**Gcsam Germinal center-associated signaling and motility protein, Mus musculus [Q6RFH4]**

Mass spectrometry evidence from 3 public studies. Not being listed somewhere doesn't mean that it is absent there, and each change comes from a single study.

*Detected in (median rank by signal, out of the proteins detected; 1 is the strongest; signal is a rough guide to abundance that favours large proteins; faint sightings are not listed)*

- mast cells | rank 3900 of 6600 (1 study)

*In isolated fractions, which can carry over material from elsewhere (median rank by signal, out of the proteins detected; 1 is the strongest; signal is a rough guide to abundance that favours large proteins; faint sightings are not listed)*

- splenic dendritic cells, plasma membrane | rank 250 of 1400 (1 study)

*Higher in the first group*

- IL-4 vs untreated [cultured primary mouse mast cells]: 4.2x (n=4)
- IgE and IL-4 vs untreated [cultured primary mouse mast cells]: 6.6x (n=4)
- IL-4 and IL-33 vs untreated [cultured primary mouse mast cells]: 2.2x (n=4)
- IgE, IL-4 and IL-33 vs untreated [cultured primary mouse mast cells]: 2.7x (n=4)

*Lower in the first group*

- Slc6a6 (TauT) knockout vs wild type [Lin-negative leukemia stem cells sorted from spleens of leukemic mice]: 5.2x (n=5)